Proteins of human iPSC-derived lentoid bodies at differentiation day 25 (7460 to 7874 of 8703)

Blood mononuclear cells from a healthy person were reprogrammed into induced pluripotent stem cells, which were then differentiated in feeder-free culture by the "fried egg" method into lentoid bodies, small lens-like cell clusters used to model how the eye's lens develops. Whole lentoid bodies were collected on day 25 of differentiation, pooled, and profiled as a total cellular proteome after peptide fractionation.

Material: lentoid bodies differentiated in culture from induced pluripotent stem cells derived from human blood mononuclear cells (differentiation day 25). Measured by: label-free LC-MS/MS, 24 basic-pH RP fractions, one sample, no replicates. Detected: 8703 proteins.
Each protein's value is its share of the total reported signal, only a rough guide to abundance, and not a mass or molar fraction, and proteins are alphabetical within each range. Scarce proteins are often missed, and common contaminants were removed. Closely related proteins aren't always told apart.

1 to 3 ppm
Gene,Protein name
ABCD4,Lysosomal cobalamin transporter ABCD4
ABRAXAS1,BRCA1-A complex subunit Abraxas 1
ACSL5,Long-chain-fatty-acid--CoA ligase 5
ACTMAP,Actin maturation protease
ACTR3B,Actin-related protein 3B
ADAM19,Disintegrin and metalloproteinase domain-containing protein 19
ADAMTS3,A disintegrin and metalloproteinase with thrombospondin motifs 3
ADAMTS4,A disintegrin and metalloproteinase with thrombospondin motifs 4
ADAP1,Arf-GAP with dual PH domain-containing protein 1
ADD2,Beta-adducin
AGAP1,"Arf-GAP with GTPase, ANK repeat and PH domain-containing protein 1"
AGGF1,Angiogenic factor with G patch and FHA domains 1
ALAS1,"5-aminolevulinate synthase, non-specific, mitochondrial"
ALG3,"Dol-P-Man:Man(5)GlcNAc(2)-PP-Dol alpha-1,3-mannosyltransferase"
ALKBH7,"Alpha-ketoglutarate-dependent dioxygenase alkB homolog 7, mitochondrial"
ALKBH8,tRNA (carboxymethyluridine(34)-5-O)-methyltransferase ALKBH8
AMPH,Amphiphysin
ANAPC16,Anaphase-promoting complex subunit 16
AP4S1,AP-4 complex subunit sigma-1
APBA2,Amyloid-beta A4 precursor protein-binding family A member 2
APCDD1,Protein APCDD1
ARHGAP39,Rho GTPase-activating protein 39
ARHGAP44,Rho GTPase-activating protein 44
ARHGEF25,Rho guanine nucleotide exchange factor 25
ARRDC1,Arrestin domain-containing protein 1
ART4,Ecto-ADP-ribosyltransferase 4
ASNSD1,Asparagine synthetase domain-containing protein 1
ATF6B,Cyclic AMP-dependent transcription factor ATF-6 beta
ATG4A,Cysteine protease ATG4A
ATG4C,Cysteine protease ATG4C
BANP,Protein BANP
BBX,HMG box transcription factor BBX
BCL11A,BCL11 transcription factor A
BICC1,Protein bicaudal C homolog 1
BMP7,Bone morphogenetic protein 7
BTBD2,BTB/POZ domain-containing protein 2
BTN3A3,Butyrophilin subfamily 3 member A3
C1R,Complement C1r subcomponent
C2orf76,UPF0538 protein C2orf76
C3,Complement C3
C9orf72,Guanine nucleotide exchange factor C9orf72
CACNB3,Voltage-dependent L-type calcium channel subunit beta-3
CADM3,Cell adhesion molecule 3
CBX4,E3 SUMO-protein ligase CBX4
CCDC59,Thyroid transcription factor 1-associated protein 26
CCDC71L,Coiled-coil domain-containing protein 71L
CCDC91,Coiled-coil domain-containing protein 91
CD40,Tumor necrosis factor receptor superfamily member 5
CD58,Lymphocyte function-associated antigen 3
CDC20,Cell division cycle protein 20 homolog
CDCA8,Borealin
CDH17,Cadherin-17
CDH6,Cadherin-6
CENPK,Centromere protein K
CEP57,Centrosomal protein of 57 kDa
CEP76,Centrosomal protein of 76 kDa
CERS4,Ceramide synthase 4
CHAC2,Glutathione-specific gamma-glutamylcyclotransferase 2
CLK1,Dual specificity protein kinase CLK1
CLK4,Dual specificity protein kinase CLK4
CMSS1,Protein CMSS1
CNIH1,Protein cornichon homolog 1
COCH,Cochlin
COL22A1,Collagen alpha-1(XXII) chain
COQ6,"Ubiquinone biosynthesis monooxygenase COQ6, mitochondrial"
CORO2A,Coronin-2A
COX7A1,"Cytochrome c oxidase subunit 7A1, mitochondrial"
CPEB2/CPEB3,Cytoplasmic polyadenylation element-binding protein 2
CRIPT,Cysteine-rich PDZ-binding protein
CSGALNACT2,Chondroitin sulfate N-acetylgalactosaminyltransferase 2
CTF1,Cardiotrophin-1
CXXC5,CXXC-type zinc finger protein 5
CYP2S1,Cytochrome P450 2S1
CYP2U1,Cytochrome P450 2U1
CYP2W1,Cytochrome P450 2W1
CYTH1,Cytohesin-1
DCAF6,DDB1- and CUL4-associated factor 6
DDX59,Probable ATP-dependent RNA helicase DDX59
DDX60,Probable ATP-dependent RNA helicase DDX60
DESI1,Desumoylating isopeptidase 1
DESI2,Deubiquitinase DESI2
DGCR2,Integral membrane protein DGCR2/IDD
DGKH,Diacylglycerol kinase eta
DHDDS,Dehydrodolichyl diphosphate synthase complex subunit DHDDS
DISC1,Disrupted in schizophrenia 1 protein
DNAAF2,Protein kintoun
DNAAF9,Dynein axonemal assembly factor 9
DNAJB9,DnaJ homolog subfamily B member 9
DOCK8,Dedicator of cytokinesis protein 8
DPH6,Diphthine--ammonia ligase
DPYD,Dihydropyrimidine dehydrogenase [NADP(+)]
DROSHA,Ribonuclease 3
DTX2,Probable E3 ubiquitin-protein ligase DTX2
DXO,Decapping and exoribonuclease protein
DYNC2I2,Cytoplasmic dynein 2 intermediate chain 2
EDEM2,ER degradation-enhancing alpha-mannosidase-like protein 2
EFEMP1,EGF-containing fibulin-like extracellular matrix protein 1
EGFL6,Epidermal growth factor-like protein 6
EIF2AK3,Eukaryotic translation initiation factor 2-alpha kinase 3
ELAC1,Zinc phosphodiesterase ELAC protein 1
ELK3,ETS domain-containing protein Elk-3
ENTR1,Endosome-associated-trafficking regulator 1
EPC1,Enhancer of polycomb homolog 1
FAM168B,Myelin-associated neurite-outgrowth inhibitor
FAM20A,Pseudokinase FAM20A
FAM241B,Protein FAM241B
FAM76B,Protein FAM76B
FBXO10,F-box only protein 10
FBXO11,F-box only protein 11
FBXO28,F-box only protein 28
FGFR1OP2,FGFR1 oncogene partner 2
FJX1,Four-jointed box protein 1
FOLR1,Folate receptor alpha
FOXN3/FOXN2,Forkhead box protein N3
FRY,Protein furry homolog
FZD1,Frizzled-1
GALNT10,Polypeptide N-acetylgalactosaminyltransferase 10
GALNT11,Polypeptide N-acetylgalactosaminyltransferase 11
GANC,Neutral alpha-glucosidase C
GAS2,Growth arrest-specific protein 2
GATAD1,GATA zinc finger domain-containing protein 1
GCHFR,GTP cyclohydrolase 1 feedback regulatory protein
GDPGP1,GDP-D-glucose phosphorylase 1
GET1,Guided entry of tail-anchored proteins factor 1
GHDC,GH3 domain-containing protein
GID4,Glucose-induced degradation protein 4 homolog
GINS2,DNA replication complex GINS protein PSF2
GLCE,D-glucuronyl C5-epimerase
GPATCH2L,G patch domain-containing protein 2-like
GPATCH4,G patch domain-containing protein 4
GPRC5B,G-protein coupled receptor family C group 5 member B
GPRIN3,G protein-regulated inducer of neurite outgrowth 3
GTPBP2,GTP-binding protein 2
GTPBP8,GTP-binding protein 8
GTSE1,G2 and S phase-expressed protein 1
GXYLT2,Glucoside xylosyltransferase 2
HAUS7,HAUS augmin-like complex subunit 7
HIC1,Hypermethylated in cancer 1 protein
HIVEP1,Zinc finger protein 40
HMGCR,3-hydroxy-3-methylglutaryl-coenzyme A reductase
HOXB8/HOXC8,Homeobox protein Hox-B8
HPDL,4-hydroxyphenylpyruvate dioxygenase-like protein
HS3ST1,Heparan sulfate glucosamine 3-O-sulfotransferase 1
HSCB,Iron-sulfur cluster co-chaperone protein HscB
HSD11B2,11-beta-hydroxysteroid dehydrogenase type 2
IL16,Pro-interleukin-16
IL17RD,Interleukin-17 receptor D
IL27RA,Interleukin-27 receptor subunit alpha
IMP4,U3 small nucleolar ribonucleoprotein protein IMP4
IMPA2,Inositol monophosphatase 2
INA,Alpha-internexin
ING2,Inhibitor of growth protein 2
INO80E,INO80 complex subunit E
INPP5D,"Phosphatidylinositol 3,4,5-trisphosphate 5-phosphatase 1"
IRAG1,"Inositol 1,4,5-triphosphate receptor associated 1"
IRS1,Insulin receptor substrate 1
ISG20L2,Interferon-stimulated 20 kDa exonuclease-like 2
ISL1/ISL2,Insulin gene enhancer protein ISL-1
ITGB4,Integrin beta-4
JADE3,Protein Jade-3
JMJD8,JmjC domain-containing protein 8
JUNB,Transcription factor JunB
KCNE4,Potassium voltage-gated channel subfamily E member 4
KCTD3,BTB/POZ domain-containing protein KCTD3
KIAA1191,Putative monooxygenase p33MONOX
KIF16B,Kinesin-like protein KIF16B
KLF3,Krueppel-like factor 3
KLHDC8B,Kelch domain-containing protein 8B
KLHL36,Kelch-like protein 36
KLHL5/KLHL1,Kelch-like protein 5
KPNA5,Importin subunit alpha-6
KXD1,KxDL motif-containing protein 1
LCOR,Ligand-dependent corepressor
LGALS2,Galectin-2
LGR4,Leucine-rich repeat-containing G-protein coupled receptor 4
LIN52,Protein lin-52 homolog
LIN54,Protein lin-54 homolog
LIN9,Protein lin-9 homolog
LRP10,Low-density lipoprotein receptor-related protein 10
LRP4,Low-density lipoprotein receptor-related protein 4
LRP5,Low-density lipoprotein receptor-related protein 5
LRRC15,Leucine-rich repeat-containing protein 15
LRRC75A,Leucine-rich repeat-containing protein 75A
LRRN1,Leucine-rich repeat neuronal protein 1
LSR,Lipolysis-stimulated lipoprotein receptor
MAGEH1,Melanoma-associated antigen H1
MAGI3,"Membrane-associated guanylate kinase, WW and PDZ domain-containing protein 3"
MANEA,"Glycoprotein endo-alpha-1,2-mannosidase"
MAPDA,N6-Methyl-AMP deaminase
MAPK6,Mitogen-activated protein kinase 6
MAPKAPK5,MAP kinase-activated protein kinase 5
MAPKBP1,Mitogen-activated protein kinase-binding protein 1
MARK4,MAP/microtubule affinity-regulating kinase 4
MAST4,Microtubule-associated serine/threonine-protein kinase 4
MBTPS1,Membrane-bound transcription factor site-1 protease
MED19,Mediator of RNA polymerase II transcription subunit 19
MED26,Mediator of RNA polymerase II transcription subunit 26
METTL5,rRNA N(6)-adenosine-methyltransferase METTL5
MFSD12,Major facilitator superfamily domain-containing protein 12
MFSD8,Major facilitator superfamily domain-containing protein 8
MIEF1,Mitochondrial dynamics protein MIEF1
MIGA1,Mitoguardin 1
MIS12,Protein MIS12 homolog
MKNK2,MAP kinase-interacting serine/threonine-protein kinase 2
MLIP,Muscular LMNA-interacting protein
MLLT10,Protein AF-10
MORF4L2,Mortality factor 4-like protein 2
MRPS15,Small ribosomal subunit protein uS15m
MT-ND1,NADH-ubiquinone oxidoreductase chain 1
MTERF4,"Transcription termination factor 4, mitochondrial"
MTFR1,Mitochondrial fission regulator 1
MTRF1,"Peptide chain release factor 1, mitochondrial"
MX2/MX1,Interferon-induced GTP-binding protein Mx2
MYZAP,Myocardial zonula adherens protein
NAF1,H/ACA ribonucleoprotein complex non-core subunit NAF1
NCCRP1,F-box only protein 50
NCOA4,Nuclear receptor coactivator 4
NDEL1,Nuclear distribution protein nudE-like 1
NDFIP1,NEDD4 family-interacting protein 1
NDUFAF5,"Arginine-hydroxylase NDUFAF5, mitochondrial"
NDUFB7,NADH dehydrogenase [ubiquinone] 1 beta subcomplex subunit 7
NEIL2,Endonuclease 8-like 2
NEK1,Serine/threonine-protein kinase Nek1
NEU3,Sialidase-3
NFAT5,Nuclear factor of activated T-cells 5
NFKBIB,NF-kappa-B inhibitor beta
NIPA1,Magnesium transporter NIPA1
NOVA1,RNA-binding protein Nova-1
NPHP4,Nephrocystin-4
NT5DC3,5'-nucleotidase domain-containing protein 3
NTAQ1,Protein N-terminal glutamine amidohydrolase
NUAK1,NUAK family SNF1-like kinase 1
NUF2,Kinetochore protein Nuf2
NUSAP1,Nucleolar and spindle-associated protein 1
OPA3,Optic atrophy 3 protein
ORC1,Origin recognition complex subunit 1
OTUB2,Ubiquitin thioesterase OTUB2
PAAT,ATPase PAAT
PABPC5,Polyadenylate-binding protein 5
PALM3,Paralemmin-3
PAN3,PAN2-PAN3 deadenylation complex subunit PAN3
PANK1,Pantothenate kinase 1
PANK3,Pantothenate kinase 3
PAOX,Peroxisomal N(1)-acetyl-spermine/spermidine oxidase
PAPOLG,Poly(A) polymerase gamma
PARD6B,Partitioning defective 6 homolog beta
PARP9,Protein mono-ADP-ribosyltransferase PARP9
PCBP3,Poly(rC)-binding protein 3
PCGF6,Polycomb group RING finger protein 6
PDCD1LG2,Programmed cell death 1 ligand 2
PDE10A,"cAMP and cAMP-inhibited cGMP 3',5'-cyclic phosphodiesterase 10A"
PDE3B,"cGMP-inhibited 3',5'-cyclic phosphodiesterase 3B"
PEX26,Peroxisome assembly protein 26
PGAP4,GPI-N-acetylgalactosamine transferase PGAP4
PHF20,PHD finger protein 20
PHLDA3,Pleckstrin homology-like domain family A member 3
PICK1,PRKCA-binding protein
PIGA,Phosphatidylinositol N-acetylglucosaminyltransferase subunit A
PIK3CG,"Phosphatidylinositol 4,5-bisphosphate 3-kinase catalytic subunit gamma isoform"
PIK3R1,Phosphatidylinositol 3-kinase regulatory subunit alpha
PLAGL2,Zinc finger protein PLAGL2
PLAU,Urokinase-type plasminogen activator
PLEKHF1,Pleckstrin homology domain-containing family F member 1
PM20D2,Xaa-Arg dipeptidase
POF1B,Protein POF1B
POLR3GL,DNA-directed RNA polymerase III subunit RPC7-like
PPM1H,Protein phosphatase 1H
PRDM6,Putative histone-lysine N-methyltransferase PRDM6
PRMT7,Protein arginine N-methyltransferase 7
PROSER1,Proline and serine-rich protein 1
PRR3,Proline-rich protein 3
PTGIS,Prostacyclin synthase
PTPRB,Receptor-type tyrosine-protein phosphatase beta
PTX3,Pentraxin-related protein PTX3
PWWP3A,PWWP domain-containing DNA repair factor 3A
PXMP2,Peroxisomal membrane protein 2
PYROXD1,Pyridine nucleotide-disulfide oxidoreductase domain-containing protein 1
R3HCC1L,Coiled-coil domain-containing protein R3HCC1L
RAB7B,Ras-related protein Rab-7b
RAD9A,Cell cycle checkpoint control protein RAD9A
RANBP17,Ran-binding protein 17
RASSF4,Ras association domain-containing protein 4
RBL2,Retinoblastoma-like protein 2
RBM23,Probable RNA-binding protein 23
RCBTB2,RCC1 and BTB domain-containing protein 2
RCCD1,RCC1 domain-containing protein 1
RCHY1,RING finger and CHY zinc finger domain-containing protein 1
RENBP,N-acylglucosamine 2-epimerase
RFX7,DNA-binding protein RFX7
RFXAP,Regulatory factor X-associated protein
RHOF,Rho-related GTP-binding protein RhoF
RHOU,Rho-related GTP-binding protein RhoU
RIPOR2,Rho family-interacting cell polarization regulator 2
RNF166,E3 ubiquitin-protein ligase RNF166
RNF34,E3 ubiquitin-protein ligase RNF34
ROGDI,Protein rogdi homolog
RPL36AL,Ribosomal protein eL42-like
RPS6KA5,Ribosomal protein S6 kinase alpha-5
S1PR2,Sphingosine 1-phosphate receptor 2
SAPCD2,Suppressor APC domain-containing protein 2
SCARB1,Scavenger receptor class B member 1
SCGN,Secretagogin
SCX,Basic helix-loop-helix transcription factor scleraxis
SEMA6D,Semaphorin-6D
SERAC1,Protein SERAC1
SERGEF,Secretion-regulating guanine nucleotide exchange factor
SETD5,Histone-lysine N-methyltransferase SETD5
SETD9,SET domain-containing protein 9
SGCB,Beta-sarcoglycan
SGCE,Epsilon-sarcoglycan
SH2D4A,SH2 domain-containing protein 4A
SKA1,SKA complex subunit 1
SLC25A14,Brain mitochondrial carrier protein 1
SLC25A32,Solute carrier family 25 member 32
SLC25A51/SLC25A52,Mitochondrial nicotinamide adenine dinucleotide transporter SLC25A51
SLC39A3,Zinc transporter ZIP3
SLC66A3,Solute carrier family 66 member 3
SMAD6,Mothers against decapentaplegic homolog 6
SMDT1,"Essential MCU regulator, mitochondrial"
SMIM7,Small integral membrane protein 7
SMO,Protein smoothened
SNAI2,Zinc finger protein SNAI2
SNX25,Sorting nexin-25
SPATA20,Spermatogenesis-associated protein 20
SPHK2,Sphingosine kinase 2
SREBF2,Sterol regulatory element-binding protein 2
SRSF8,Serine/arginine-rich splicing factor 8
SSH2,Protein phosphatase Slingshot homolog 2
ST14,Suppressor of tumorigenicity 14 protein
ST6GAL1,"Beta-galactoside alpha-2,6-sialyltransferase 1"
STARD5,StAR-related lipid transfer protein 5
SUGCT,Succinyl-CoA:glutarate CoA-transferase
SUPT3H,Transcription initiation protein SPT3 homolog
SYNE3,Nesprin-3
SYNGR1,Synaptogyrin-1
TAF8,Transcription initiation factor TFIID subunit 8
TANC2,Protein TANC2
TARBP1,tRNA (guanosine(18)-2'-O)-methyltransferase TARBP1
TBC1D9,TBC1 domain family member 9
TCEA3,Transcription elongation factor A protein 3
TDO2,"Tryptophan 2,3-dioxygenase"
TDRP,Testis development-related protein
TENT4B,Terminal nucleotidyltransferase 4B
TET1,Methylcytosine dioxygenase TET1
TGFB3,Transforming growth factor beta-3 proprotein
TGS1,Trimethylguanosine synthase
THEM4,Acyl-coenzyme A thioesterase THEM4
THEMIS2,Protein THEMIS2
TIMM8B,Mitochondrial import inner membrane translocase subunit Tim8 B
TLK1,Serine/threonine-protein kinase tousled-like 1
TLNRD1,Talin rod domain-containing protein 1
TM7SF3,Transmembrane 7 superfamily member 3
TMEM135,Transmembrane protein 135
TMEM175,Endosomal/lysosomal proton channel TMEM175
TMEM219,Insulin-like growth factor-binding protein 3 receptor
TMEM35B,Transmembrane protein 35B
TMEM51,Transmembrane protein 51
TMEM67,Meckelin
TNFAIP1,BTB/POZ domain-containing adapter for CUL3-mediated RhoA degradation protein 2
TNFRSF10A,Tumor necrosis factor receptor superfamily member 10A
TNFRSF10D,Tumor necrosis factor receptor superfamily member 10D
TNKS,Poly [ADP-ribose] polymerase tankyrase-1
TP53,Cellular tumor antigen p53
TRAF4,TNF receptor-associated factor 4
TRERF1,Transcriptional-regulating factor 1
TRIM41,E3 ubiquitin-protein ligase TRIM41
TRIM68,E3 ubiquitin-protein ligase TRIM68
TRMT12,tRNA wybutosine-synthesizing protein 2 homolog
TRMT61B,"tRNA (adenine(58)-N(1))-methyltransferase, mitochondrial"
TRMU,Mitochondrial tRNA-specific 2-thiouridylase 1
TRPM7,Transient receptor potential cation channel subfamily M member 7
TSHZ1,Teashirt homolog 1
TYW5,tRNA wybutosine-synthesizing protein 5
UBXN2A,UBX domain-containing protein 2A
UQCC4,Ubiquinol-cytochrome c reductase complex assembly factor 4
USP27X,Ubiquitin carboxyl-terminal hydrolase 27
USP33,Ubiquitin carboxyl-terminal hydrolase 33
USP35,Ubiquitin carboxyl-terminal hydrolase 35
VAMP5,Vesicle-associated membrane protein 5
WDFY2,WD repeat and FYVE domain-containing protein 2
WDR20,WD repeat-containing protein 20
WDR25,WD repeat-containing protein 25
WDR89,WD repeat-containing protein 89
WHR1,Winged helix repair factor 1
WRAP73,WD repeat-containing protein WRAP73
WRN,Bifunctional 3'-5' exonuclease/ATP-dependent helicase WRN
ZBED6,Zinc finger BED domain-containing protein 6
ZBTB14,Zinc finger and BTB domain-containing protein 14
ZBTB2,Zinc finger and BTB domain-containing protein 2
ZBTB34,Zinc finger and BTB domain-containing protein 34
ZBTB5,Zinc finger and BTB domain-containing protein 5
ZBTB7A,Zinc finger and BTB domain-containing protein 7A
ZC3H3,Zinc finger CCCH domain-containing protein 3
ZC3H8,Zinc finger CCCH domain-containing protein 8
ZDHHC3,Palmitoyltransferase ZDHHC3
ZDHHC4,Palmitoyltransferase ZDHHC4
ZFP62,Zinc finger protein 62 homolog
ZFP82,Zinc finger protein 82 homolog
ZFP90,Zinc finger protein 90 homolog
ZFPM1,Zinc finger protein ZFPM1
ZFTA,Zinc finger translocation-associated protein
ZFX/ZFY,Zinc finger X-chromosomal protein
ZFYVE9,Zinc finger FYVE domain-containing protein 9
ZIC2,Zinc finger protein ZIC 2
ZNF250,Zinc finger protein 250
ZNF3,Zinc finger protein 3
ZNF330,Zinc finger protein 330
ZNF444,Zinc finger protein 444
ZNF446,Zinc finger protein 446
ZNF652/ZBTB47,Zinc finger protein 652
ZNF696,Zinc finger protein 696
ZNF703,Zinc finger protein 703
ZNF827,Zinc finger protein 827
ZNF852,Zinc finger protein 852
ZSCAN25,Zinc finger and SCAN domain-containing protein 25